Title: Peptidase T (pepT) in Staphylococcus aureus [Q2G064]

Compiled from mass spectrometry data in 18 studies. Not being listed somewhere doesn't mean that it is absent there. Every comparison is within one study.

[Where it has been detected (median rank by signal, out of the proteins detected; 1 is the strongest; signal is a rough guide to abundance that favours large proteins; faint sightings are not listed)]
  cultured cells [#440 of 1400 (18 studies, middle half 380 to 620)]

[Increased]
  cells of Staphylococcus aureus USA300 LAC grown in TSB; 16 h vs 3 h of growth: 2.1-fold (n=4)
  secreted proteins from Staphylococcus aureus USA300 LAC cultures grown in TSB; 6 h vs 3 h of growth: 1.6-fold (n=4)
  secreted proteins from Staphylococcus aureus USA300 LAC cultures grown in TSB; 16 h vs 3 h of growth: 2-fold (n=4)
  Staphylococcus aureus JE2 (MRSA) cultures grown on agar; growth on bovine serum vs growth on BHI: 2.8-fold (n=5)

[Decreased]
  Staphylococcus aureus JE2 (MRSA) cultures grown on agar; growth in milk vs growth on bovine serum: 1.9-fold (n=5)